== VIT_16s0050g01490, Uncharacterized protein, Vitis vinifera ==

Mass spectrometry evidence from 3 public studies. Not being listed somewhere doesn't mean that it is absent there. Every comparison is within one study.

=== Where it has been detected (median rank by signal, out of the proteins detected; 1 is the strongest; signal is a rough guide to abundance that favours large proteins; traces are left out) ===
- leaf petiole  no. 500 of 3900 (1 study)
- leaf petiole (Vitis vinifera with Grapevine red blotch virus)  no. 530 of 4000 (1 study)
- berry mesocarp  no. 390 of 1400 (1 study)
- berry skin (Vitis vinifera with Vitis labrusca)  no. 440 of 820 (1 study)
- berry skin (Vitis vinifera with Vitis berlandieri with Vitis riparia)  no. 530 of 1000 (1 study)
- leaf  no. 990 of 2900 (1 study)
- leaf (Vitis vinifera with Grapevine red blotch virus)  no. 1000 of 3000 (1 study)
- berry skin  no. 690 of 1000 (1 study)
- young leaf  no. 1200 of 2400 (1 study)
- young leaf (Vitis vinifera with Grapevine red blotch virus)  no. 1300 of 2400 (1 study)